## Dolichyl-diphosphooligosaccharide--protein glycosyltransferase subunit 1 (ost1), Schizosaccharomyces pombe

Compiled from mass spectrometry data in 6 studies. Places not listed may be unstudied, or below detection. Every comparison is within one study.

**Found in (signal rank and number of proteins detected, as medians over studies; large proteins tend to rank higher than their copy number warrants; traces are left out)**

* cultured cells; #640 of 1800 (4 studies, 520 to 780)

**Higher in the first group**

* phosphate starvation for 12 h vs phosphate-replete medium, in culture medium of Schizosaccharomyces pombe cells grown in defined synthetic medium for 12 h: 3.1x (n=3)

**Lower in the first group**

* phosphate-free medium for 24 h vs before starvation, in Schizosaccharomyces pombe whole-cell lysates: 1.3x